PA 44:4

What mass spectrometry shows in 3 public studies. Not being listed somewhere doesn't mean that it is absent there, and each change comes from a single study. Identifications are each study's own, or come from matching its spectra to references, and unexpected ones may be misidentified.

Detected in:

- kidney (Mus musculus)  1 study
- Neuro2A cells (Mus musculus)  1 study
- brain (Mus musculus)  1 study